== Small molecules identified in human blood plasma by reversed-phase LC-MS/MS ==

Human blood plasma samples were analysed by liquid chromatography on a C18 column coupled to a quadrupole time-of-flight mass spectrometer in positive ion mode. Compounds were named by matching their fragmentation spectra to reference spectral libraries, so the list covers only molecules that ionise well under these conditions and have library spectra.

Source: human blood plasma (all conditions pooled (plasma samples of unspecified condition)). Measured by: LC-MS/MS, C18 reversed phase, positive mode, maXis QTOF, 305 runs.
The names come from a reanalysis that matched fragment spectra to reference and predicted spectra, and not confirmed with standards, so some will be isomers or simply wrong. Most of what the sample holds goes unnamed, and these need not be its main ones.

Name	Runs identified in
Tryptophan	303/305
Tyrosine	303/305
Uric acid	207/305
Kynurenine	204/305
Phenylalanine	86/305
N-Formylkynurenine	66/305
Glycodeoxycholic acid	32/305
Glycocholic acid	23/305
Phenylacetylglutamine	18/305

Several hits belong to tryptophan breakdown along the kynurenine pathway: tryptophan itself, N-formylkynurenine and kynurenine. Glycine-conjugated bile acids and phenylacetylglutamine, a product of gut bacterial phenylalanine metabolism conjugated in the host, point to contributions from digestion and the microbiome.